Title: MGAL_10B080464, Ras-related protein Rab-8A, Mytilus galloprovincialis [A0A8B6CVN8]

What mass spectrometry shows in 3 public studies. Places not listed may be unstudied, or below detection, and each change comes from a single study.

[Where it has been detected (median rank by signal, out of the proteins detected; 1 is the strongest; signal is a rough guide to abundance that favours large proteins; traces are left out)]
• gill [rank 950 of 3600 (1 study)]
• hemocytes [rank 730 of 1100 (1 study)]
• oocytes [rank 1500 of 2700 (1 study)]